# Danio rerio canx – Calnexin [F1QKS4]

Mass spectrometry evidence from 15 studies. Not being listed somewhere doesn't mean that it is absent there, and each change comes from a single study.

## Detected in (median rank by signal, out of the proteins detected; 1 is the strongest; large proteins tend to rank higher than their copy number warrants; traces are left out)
- larval trunk	rank 330 of 5700 (1 study)
- PAC2 cells	rank 460 of 6400 (1 study)
- endothelial cells	rank 290 of 2000 (1 study)
- eye	rank 310 of 1700 (2 studies, 260 to 370)
- atrium	rank 660 of 5300 (1 study)
- liver	rank 600 of 3000 (2 studies, 450 to 740)
- embryo	rank 700 of 3800 (3 studies, 280 to 1300)
- ventricle	rank 830 of 5000 (1 study)
- sperm	rank 1100 of 4700 (1 study)
- testis	rank 580 of 1100 (1 study)
- larva	rank 1200 of 3700 (2 studies, 200 to 2200)

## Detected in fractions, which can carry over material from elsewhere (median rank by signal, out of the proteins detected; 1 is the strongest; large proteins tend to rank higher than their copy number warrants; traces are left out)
- skeletal muscle, mitochondria	rank 130 of 1100 (1 study)